== HEL-S-125m, Epididymis luminal protein 35 in Homo sapiens [V9HWP2] ==

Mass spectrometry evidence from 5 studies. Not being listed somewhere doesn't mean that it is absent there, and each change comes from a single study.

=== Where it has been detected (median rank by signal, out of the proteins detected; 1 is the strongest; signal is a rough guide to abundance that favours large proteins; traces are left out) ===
coronary artery smooth muscle cells; no. 28 of 3600 (2 studies, 24 to 31)
mitral valve; no. 140 of 780 (1 study)

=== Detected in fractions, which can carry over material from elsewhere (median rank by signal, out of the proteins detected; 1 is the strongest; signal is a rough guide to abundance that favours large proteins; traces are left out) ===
monocyte-derived macrophages, cell surface; no. 87 of 890 (1 study)
RPE-1 cells, cell-derived extracellular matrix; no. 120 of 1200 (1 study)